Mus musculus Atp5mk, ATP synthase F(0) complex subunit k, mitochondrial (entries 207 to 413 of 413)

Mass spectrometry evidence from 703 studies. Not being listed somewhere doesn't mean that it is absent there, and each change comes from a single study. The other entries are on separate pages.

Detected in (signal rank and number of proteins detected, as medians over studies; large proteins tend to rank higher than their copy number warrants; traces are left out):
blood progenitor cells	rank 2300 of 8300 (1 study)
spinal cord neural stem cells	rank 1900 of 5400 (1 study)
alveolar type 2 cells	rank 1600 of 3700 (1 study)
anterior presomitic mesoderm	rank 2200 of 7500 (1 study)
proximal colon	rank 2000 of 5900 (1 study)
T cells	rank 2000 of 6100 (3 studies, 750 to 2900)
preMegE bone marrow progenitors	rank 1700 of 4200 (1 study)
bone marrow	rank 1700 of 4400 (4 studies, 520 to 2300)
testis	rank 2100 of 6600 (6 studies, 250 to 3800)
somites	rank 2300 of 7500 (1 study)
skin	rank 1400 of 2700 (3 studies, 920 to 1800)
NCU10K cells	rank 1600 of 3600 (1 study)
renal proximal tubule cells	rank 1200 of 2000 (1 study)
tail tendon	rank 1300 of 2300 (1 study)
MPC3 cells	rank 1400 of 2500 (1 study)
fibroblasts	rank 2200 of 6400 (2 studies, 1900 to 2400)
posterior presomitic mesoderm	rank 2300 of 7400 (1 study)
alveolar macrophages	rank 1700 of 4000 (1 study)
morula	rank 1800 of 4300 (2 studies, 430 to 3200)
late 2-cell embryo	rank 2000 of 5200 (2 studies, 820 to 3200)
AML cells	rank 2100 of 5600 (1 study)
glomeruli	rank 2800 of 9700 (1 study)
lymph node T cells	rank 2400 of 7000 (1 study)
preosteoclasts	rank 2100 of 5600 (1 study)
bone marrow inflammatory monocytes	rank 2300 of 6700 (1 study)
cytotoxic T cells	rank 2300 of 6600 (5 studies, 1400 to 2900)
MII oocytes	rank 2100 of 5200 (2 studies, 960 to 3200)
sciatic nerve	rank 2300 of 6400 (5 studies, 1900 to 3100)
tenocytes	rank 2300 of 6200 (1 study)
iKras PDAC cells	rank 2100 of 5100 (1 study)
skin fibroblasts	rank 2200 of 5400 (1 study)
1-cell embryo	rank 1500 of 2500 (1 study)
lung tumor	rank 2100 of 5000 (2 studies, 1800 to 2400)
lymph node fibroblastic reticular cells	rank 1600 of 2800 (1 study)
pancreatic ductal adenocarcinoma xenograft (Homo sapiens with Mus musculus)	rank 1600 of 2800 (1 study)
blood basophils	rank 1900 of 3700 (1 study)
frontal cortex	rank 2300 of 5400 (2 studies, 880 to 3700)
glomerular endothelial cells	rank 2000 of 4000 (1 study)
BMA3.1A7 cells	rank 2300 of 5500 (1 study)
tendon	rank 1900 of 3600 (1 study)
cultured hippocampal neurons	rank 2100 of 4400 (1 study)
pulmonary artery smooth muscle cells	rank 1600 of 2200 (1 study)
lung adenocarcinoma cells	rank 2500 of 5500 (1 study)
bone marrow monocytes	rank 2200 of 4100 (1 study)
Ba/F3 cells	rank 2200 of 4300 (2 studies, 1700 to 2700)
muscle satellite cells	rank 1700 of 2700 (1 study)
lung fibroblasts	rank 3000 of 7100 (1 study)
forepaw	rank 2100 of 3500 (1 study)
hippocampal graft (Homo sapiens with Mus musculus)	rank 3200 of 7600 (1 study)
mesangial cells	rank 2200 of 3500 (1 study)
C2C12 cells	rank 3000 of 6100 (2 studies, 1000 to 4900)
podocytes	rank 2300 of 3500 (1 study)
LLC cells	rank 2800 of 5500 (1 study)
prefrontal cortex	rank 2900 of 5700 (2 studies, 2200 to 3600)
B16 cells	rank 2900 of 5600 (1 study)
MH22a cells	rank 3100 of 6300 (1 study)
kidney glomerulus	rank 3800 of 8800 (1 study)
nucleus pulposus	rank 2700 of 4300 (1 study)
paw skin	rank 3500 of 6900 (2 studies, 2900 to 4200)
colon epithelium (Mus musculus with Citrobacter rodentium)	rank 3500 of 6300 (1 study)
liver sinusoidal endothelial cells	rank 3600 of 6500 (1 study)
retinal progenitor cells	rank 3300 of 4700 (1 study)
NSC-34 cells	rank 3800 of 6300 (1 study)
ML-1 cells	rank 4100 of 7000 (1 study)
N9 microglia	rank 4100 of 6300 (1 study)
cortical astrocytes	rank 4300 of 6500 (1 study)

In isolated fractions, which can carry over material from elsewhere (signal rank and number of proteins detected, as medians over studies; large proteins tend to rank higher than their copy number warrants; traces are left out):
cortical neuron soma, soma	rank 280 of 5800 (1 study)
retina, membranes	rank 120 of 1100 (1 study)
heart, membranes	rank 230 of 3800 (2 studies, 180 to 280)
heart, mitochondria	rank 130 of 1200 (12 studies, middle half 78 to 150)
brain, mitochondria	rank 180 of 2100 (2 studies, 14 to 350)
brain and spinal cord, myelin	rank 280 of 4400 (1 study)
skeletal muscle, soluble fraction	rank 270 of 3100 (1 study)
liver, membranes	rank 310 of 3500 (1 study)
stem cells, chromatin	rank 350 of 4300 (1 study)
cerebral cortex, synaptosomes	rank 500 of 8100 (1 study)
brown adipocytes, mitochondria	rank 340 of 3200 (1 study)
hippocampus, synaptosomes	rank 390 of 4000 (4 studies, 190 to 1000)
brain microvessels, microvascular fragments	rank 620 of 9100 (1 study)
small intestinal epithelial cells, membranes	rank 560 of 6400 (1 study)
bone marrow, membranes	rank 650 of 8500 (1 study)
heart, decellularized extracellular matrix	rank 380 of 2600 (1 study)
liver, mitochondria	rank 350 of 2200 (4 studies, 280 to 430)
GT1-7 cells, light organelle pellet	rank 460 of 3500 (1 study)
skeletal muscle, myofibrillar fraction	rank 260 of 1100 (1 study)
skeletal muscle, insoluble fraction	rank 340 of 1800 (1 study)
striatum, synaptic membranes	rank 420 of 2700 (2 studies, 100 to 740)
liver, cytoplasm	rank 670 of 6600 (1 study)
brown adipose tissue, mitochondria	rank 260 of 910 (2 studies, 210 to 310)
brain, myelin	rank 360 of 1600 (1 study)
splenic dendritic cells, intracellular compartment	rank 350 of 1500 (1 study)
striatum, synaptosomes	rank 840 of 7800 (1 study)
Neuro-2a cells, soluble fraction	rank 350 of 1300 (1 study)
adipocytes, extracellular vesicles	rank 430 of 1800 (1 study)
gonadal white adipocytes, culture medium	rank 840 of 6900 (1 study)
mesothelial cells, membranes	rank 810 of 6000 (1 study)
synaptosomes	rank 530 of 2300 (2 studies, 340 to 730)
tail tendon, soluble fraction	rank 560 of 2600 (1 study)
cerebral cortex, synaptoneurosomes	rank 820 of 5500 (2 studies, 420 to 1200)
frontal cortex, synaptosomes	rank 620 of 3000 (1 study)
hippocampus, autophagic vesicles	rank 480 of 1800 (1 study)
inferior colliculus, synaptosome-enriched P2 fraction	rank 820 of 4700 (1 study)
GT1-7 cells, mitochondria	rank 720 of 3400 (1 study)
hepatic stellate cells, membranes	rank 770 of 3900 (1 study)
embryonic stem cells, nucleus	rank 1100 of 6700 (1 study)
cortical neuron neurites, neurites	rank 920 of 4500 (1 study)
intestinal organoids, mitochondria	rank 770 of 2700 (1 study)
heart left ventricle, soluble fraction	rank 1000 of 3800 (1 study)
gastrocnemius muscle, soluble fraction	rank 1300 of 4300 (1 study)
liver, nuclear extract	rank 1600 of 6500 (1 study)
kidney, nuclear extract	rank 1700 of 7200 (1 study)
cerebral cortex, cytosol	rank 1900 of 8200 (1 study)

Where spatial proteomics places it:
mitochondrion	cortical neurons, primary neurons, liver, E14TG2a cells

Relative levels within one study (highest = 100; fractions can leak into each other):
heart 100, liver 87, kidney 68, skeletal muscle 40, down to cerebellum 24
kidney 100, lung 30, thymus 8, spleen 5
blastocyst 100, 8-cell embryo 73, MII oocytes 68, late 2-cell embryo 59, down to late 1-cell embryo 33
BV-2 cells 100, microglia 67, cultured microglia 46
heart 100, stomach 50, brain 37, skeletal muscle 31, down to small intestine 6
dorsal spinal cord 100, dorsal root ganglion 47, sciatic nerve 29, paw skin 19
septum 100, striatum 95, cerebellum 77, hippocampus 71, down to frontal cortex 47
retina 100, cone photoreceptors 53, rod photoreceptors 14
fractions of 4T1 cells: motile vesicles 100, 2800 g pellet 86, blebbisomes 66, large extracellular vesicles 14, down to small extracellular vesicles 1

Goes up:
blastocysts from C57BL/6J female x PWK/PhJ male mice, cultured in vitro from 8-cell embryos vs full-grown oocytes of C57BL/6J female mice | blastocyst vs full-grown oocyte | quantified only in Blastocyst (n=2)
membrane fraction of bone marrow cells from INR leukemic mice co-cultured with bone marrow endothelial cells | Compound 27 Elovl1 inhibitor (7 days) vs vehicle | 1.7-fold (n=3)
sorted CD45-intermediate B220-intermediate IgM-negative pro- and pre-B cell precursors from bone marrow of mice | leukemia with heterozygous mutant IL7R vs control pro/pre-B cells | quantified only in IL7R het leukemia (n=3)
sorted CD45-intermediate B220-intermediate IgM-negative pro- and pre-B cell precursors from bone marrow of mice | leukemia with homozygous mutant IL7R vs control pro/pre-B cells | quantified only in IL7R hom leukemia (n=3)
brain of C57BL/6J mice | 4 weeks vs 1 week of age | 2.2-fold (n=9)
primary CD4+ T cells from mice transduced with an empty vector | CD3/CD28 activation for 48 h vs non-stimulated, empty vector | 1.6-fold (n=4)
mouse embryonic fibroblasts and early iPSC colonies during reprogramming with Yamanaka factors | CYLD-deficient vs wild-type, day 3 of reprogramming | 1.9-fold (n=3)
mouse embryonic fibroblasts and early iPSC colonies during reprogramming with Yamanaka factors | CYLD-deficient vs wild-type, day 4 of reprogramming | 1.9-fold (n=3)
immortalized mouse embryonic fibroblasts | Clpp knockout plus Lonp1 knockdown vs control | quantified only in CLPP KO + LONP1 KD (n=3)
gastrocnemius muscle of adult male mice | COX10 knockout vs wild type | 2-fold (n=3)
kidney of C57BL/6J mice | 4 weeks vs 1 week of age | 2.6-fold (n=10)
mouse NIH/3T3 fibroblasts | cycloheximide vs control | quantified only in Cycloheximide (n=4)
primary hepatocytes isolated from liver of adult male C57BL/6NTac mice and 2D-cultured vs liver of adult male C57BL/6NTac mice | 24 h 2D culture of primary hepatocytes vs whole liver | 1.9-fold (n=8)
sorted male germ cells from mouse testis | early diplotene vs late pachytene spermatocytes | 1.8-fold (n=3)
subcutaneous white adipose tissue of male C57BL/6J mice | cold (5 °C) vs thermoneutral (30 °C), 3 weeks | 1.7-fold (n=5)
white adipose tissue of mice | 5% protein vs 20% protein diet, both high-carbohydrate, wild type | 1.9-fold (n=4)

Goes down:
3T3-L1 adipocytes differentiated in culture | Lactobacillus reuteri lysate vs untreated, day 8 of differentiation | 1.7-fold (n=4)
aorta of Ldlr-deficient mice | high-fat diet vs regular chow diet, 6 months | 3.7-fold (n=4)
splenic CD23+ B cells from mice, purified and stimulated in vitro | TLR9 ligand added vs none, in wild-type B cells stimulated with anti-IgM and anti-CD40 | 1.4-fold (n=4)
EpCAM+ colonic epithelial cells sorted from distal colon of C57BL/6 mice | wild-type C. rodentium-attached cells (6 dpi) vs uninfected | 1.7-fold (n=3)
EpCAM+ colonic epithelial cells sorted from distal colon of C57BL/6 mice | CRM12 C. rodentium-attached cells (6 dpi) vs uninfected | 1.6-fold (n=3)
in vitro activated cytotoxic T lymphocytes from mouse, maintained in IL-2 | Usp30 knockout vs wild type, IL-2 maintained | 5.4-fold (n=4)
in vitro activated cytotoxic T lymphocytes from mouse, maintained in IL-2 | Usp30 knockout vs wild type, both restimulated with anti-CD3 for 4.5 h | 5.1-fold (n=4)
in vitro activated cytotoxic T lymphocytes from mouse, maintained in IL-2 | Usp30 knockout vs wild type, both restimulated with anti-CD3 for 4.5 h plus cycloheximide | 6.3-fold (n=4)
mouse embryonic fibroblasts and early iPSC colonies during reprogramming with Yamanaka factors | day 3 vs day 0 of reprogramming, wild-type | 1.9-fold (n=3)
mouse embryonic fibroblasts | 1.5 mM IMT (48 h) vs untreated control | 2.4-fold (n=4)
mouse E14Tg2a embryonic stem cells | 2iL to serum/LIF for 1 day vs 2iL | 1.5-fold (n=3)
mouse E14Tg2a embryonic stem cells | 2iL to serum/LIF for 7 days vs 2iL | 1.5-fold (n=3)
epididymal visceral white adipose tissue of mice | 8 weeks high-fat diet vs 8 weeks regular chow | 4.2-fold (n=5)
epididymal visceral white adipose tissue of mice | 4 weeks high-fat diet then 4 weeks chow vs 8 weeks regular chow | 2.1-fold (n=5)
ultrapure mitochondria isolated from hearts of 11-week-old mice | Ssbp1 knockout vs control | 1.5-fold (n=5)
ultrapure mitochondria isolated from hearts of 17-week-old mice | Ssbp1 knockout vs control | 2.7-fold (n=5)
heart tissue of mice | heterozygous Chchd10 mutant knock-in vs wild type | 3.4-fold (n=4)
Percoll-purified mitochondria from hearts of mice | Polrmt knockout vs control | 2.7-fold (n=9)
Percoll-purified mitochondria from hearts of mice | Tfam knockout vs control | 2-fold (n=2)
Percoll-purified mitochondria from hearts of mice | Mterf4 knockout vs control | 3.6-fold (n=4)
Percoll-purified mitochondria from hearts of mice | Lrpprc knockout vs control | 3.6-fold (n=3)
Percoll-purified mitochondria from hearts of mice | Lrpprc knockout vs control at 7 weeks of age | 2-fold (n=4)
heart tissue of mice | Barth syndrome model vs wild type, both given solvent | 1.9-fold (n=3)
NP-40 soluble fraction of left ventricles of 14-17 week old mice | Rbm20 P635L knock-in vs wild type | 1.4-fold (n=6)
NP-40 soluble fraction of left ventricles of 14-17 week old mice | Rbm20 R636Q knock-in vs wild type | 1.7-fold (n=6)
primary hepatocytes isolated from mouse liver, cultured | Lrrc58 siRNA B vs scramble siRNA | 1.5-fold (n=5)
intestinal epithelial cells isolated from the colon of mice | wild-type Citrobacter rodentium infection vs uninfected | 1.5-fold (n=2)
kidney of adult mice | unilateral ureteral obstruction vs sham operation | 3.4-fold (n=5)
left ventricle of adult mice | high-fat diet, L-NAME and chronic hypoxia vs standard chow diet | 1.5-fold (n=5)
liver tissue of adult male C57BL/6N mice on a chow diet | IMT vs vehicle, both on a chow diet | 1.7-fold (n=3)
livers of adult female mice after 24 h fasting | hepatocyte Tsc1 knockout with RagA GTP vs wild type | 1.3-fold (n=4)
liver of mice | advanced NASH (fibrotic) vs normal | 1.5-fold (n=8)
liver of mice | liver-specific Lonp1 knockout vs wild type | 1.8-fold (n=3)
cytoplasmic fraction of livers from 3-month-old C57BL/6 mice | hepatocyte-specific Atg7 knockout vs control | 2.1-fold
cytoplasmic fraction of livers from 3-month-old C57BL/6 mice | hepatocyte Atg7 knockout with p62 S351A vs control | 2.1-fold
lung tissue of mice | bleomycin vs saline, in Vcan heterozygous mice | 2.2-fold (n=3)
right ventricle of adult mice | chronic hypoxia vs standard chow diet (normoxia) | 1.9-fold (n=4)
skeletal muscle of C57BL/6N mice | CAG-TFAM overexpression vs control | 2.6-fold (n=4)
sperm from the cauda epididymis of 8-week-old male mice | Tmem232 knockout vs wild type | 1.5-fold (n=3)
visceral white adipose tissue of adult male C57BL/6 mice | high-fat diet vs control diet | 1.7-fold (n=6)

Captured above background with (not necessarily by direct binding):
streptavidin pull-downs of biotinylated proteins from BV-2 mouse microglia expressing TurboID alone vs streptavidin pull-downs of biotinylated proteins from untransduced BV-2 mouse microglia | TurboID-expressing cells vs untransduced cells, both with biotin and PBS | quantified only in TurboID PBS (n=3)
affinity pull-downs from cultured mouse cells | TUBA4A pull-down vs GFP alone | quantified only in TUBA4A bait (n=8)
anti-FLAG pull-downs from hearts of adult mice | FLAG-MTFP1 pull-down vs wild type control pull-down | 2.2-fold (n=4)
anti-FLAG pull-downs from hippocampus of P150 mice | PSD95-FLAG pull-down vs no-FLAG control | quantified only in P150 hippocampus WT (n=3)
streptavidin pull-downs of mitochondrial proximity-labeled proteins from dissociated kidney cells of healthy C57BL/6 mice | photocatalyst CAT-S labeling vs no-catalyst control | 2.8-fold (n=3)
anti-human alpha-1 antitrypsin immunoprecipitates from livers of male C57BL/6J mice | anti-Z-AAT immunoprecipitation in PiZ mice vs in wild-type mice | quantified only in AAT IP PiZ (n=4)

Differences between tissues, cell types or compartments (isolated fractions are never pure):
extracellular vesicles from mouse 4T1 breast cancer cells | MoVes vs small EVs | 87-fold higher (n=3)
extracellular vesicles from mouse 4T1 breast cancer cells | MoVes vs large EVs | 6.4-fold higher (n=3)
Mus musculus | isolated brain endothelial cells vs full brain tissue | 1.6-fold lower (n=4)
Mus musculus synaptic membranes | cerebellum vs hippocampus, males | 2.8-fold higher (n=4)
Mus musculus | GFP-positive interneurons vs GFP-negative cells, both from sham mice | 2.2-fold higher (n=6)
Mus musculus | dorsal spinal cord vs dorsal root ganglia | 2.2-fold higher (n=6)
FACS-sorted cells from mouse embryonic stem cell-derived gastruloids | GFP-positive vs reporter-negative cells | 1.6-fold higher (n=3)
FACS-sorted cells from mouse embryonic stem cell-derived gastruloids | RFP-positive vs reporter-negative cells | 1.7-fold higher (n=3)
Mus musculus | heart vs skeletal muscle | 2.4-fold higher (n=4)
Mus musculus | kidney vs brain | 1.4-fold higher (n=2)
Mus musculus nuclear extract | kidney vs liver, ZT7 | 1.8-fold higher (n=3)
Mus musculus | abscess vs cortex, 4 days post infection | 2.3-fold lower (n=3)
hepatocytes sorted by CD73 and E-cadherin from mouse liver | lobule layer 8 vs lobule layer 1 | 1.6-fold higher (n=5)
Mus musculus | lung vs kidney | 3.7-fold lower (n=3)
Mus musculus nuclear extract | lung vs liver, ZT7 | 2.9-fold lower (n=3)
Mus musculus nuclear extract | lung vs liver, ZT10 | 3.1-fold lower (n=3)
mouse neural stem cells | nucleus vs cytosol | 1.7-fold higher (n=4)
Mus musculus | sorted mast cells vs total peritoneal exudate cells | 1.6-fold higher (n=6)
heart tissue of mice | right atrium vs right ventricle | 1.8-fold lower (n=3)
myosin-heavy-chain-immunolabeled, laser-microdissected skeletal muscle fibers from soleus and tibialis anterior of wild-type mice | type IIx vs type IIb fibers | 1.5-fold higher (n=13)
Mus musculus | epithelial cell-enriched fraction vs whole jejunum tissue | 1.6-fold higher (n=9)
soleus muscle of mice, dissected into parts | tendon vs central muscle | 6.3-fold lower (n=4)
soleus muscle of mice, dissected into parts | tendon vs muscle-tendon junction | 5.8-fold lower (n=4)